== Escherichia coli 2-succinyl-5-enolpyruvyl-6-hydroxy-3-cyclohexene-1-carboxylate synthase (menD) ==

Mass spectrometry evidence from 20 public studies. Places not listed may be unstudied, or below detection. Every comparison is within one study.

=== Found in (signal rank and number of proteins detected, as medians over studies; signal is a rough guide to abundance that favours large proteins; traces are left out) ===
- cultured cells (Escherichia coli with Escherichia virus T7) [#1200 of 2700 (1 study)]
- biofilm [#1300 of 2400 (1 study)]
- cultured cells [#1500 of 2300 (16 studies, middle half 1300 to 1600)]

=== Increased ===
- nitroxoline-resistant mutant M1 vs wild type, in Escherichia coli ATCC 25922 grown to early stationary phase in Mueller-Hinton broth: 1.6x (n=4)
- nitroxoline-resistant mutant M7 vs wild type, in Escherichia coli ATCC 25922 grown to early stationary phase in Mueller-Hinton broth: 1.7x (n=4)
- nitroxoline-resistant mutant M10 vs wild type, in Escherichia coli ATCC 25922 grown to early stationary phase in Mueller-Hinton broth: 2.1x (n=4)
- tusA deletion vs wild type, in Escherichia coli BW25113 cells grown anaerobically in LB with nitrate: 1.9x (n=3)
- stationary phase (22 h) vs exponential phase (3 h), in Escherichia coli BLR(DE3) cells grown in Luria Bertani broth: 4.3x (n=5)

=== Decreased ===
- valine added vs no addition, editing-deficient IleRS, in Escherichia coli K-12 cells: 1.7x (n=4)
- aerobic vs anaerobic growth, wild type, in uropathogenic Escherichia coli CFT073 cells grown in MOPS glucose minimal medium: 1.5x (n=3)
- aerobic vs anaerobic growth, wild type, in Escherichia coli K-12 MG1655 cells grown in MOPS glucose minimal medium: 1.8x (n=3)
- 2,2'-dipyridyl (iron chelation) vs no chelator, in tusA deletion, in Escherichia coli BW25113 cells grown anaerobically in LB with nitrate: 1.7x (n=3)